Title: Macaca fascicularis MCAM – Melanoma cell adhesion molecule

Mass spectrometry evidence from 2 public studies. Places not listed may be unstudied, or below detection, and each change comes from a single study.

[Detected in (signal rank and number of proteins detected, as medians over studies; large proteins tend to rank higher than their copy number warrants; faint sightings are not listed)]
• spinal cord; rank 970 of 5200 (1 study)
• cerebral cortex; rank 1400 of 5300 (1 study)

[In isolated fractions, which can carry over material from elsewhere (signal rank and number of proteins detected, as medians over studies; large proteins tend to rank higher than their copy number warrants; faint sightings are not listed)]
• cerebral cortex, synaptosomes; rank 1900 of 7900 (1 study)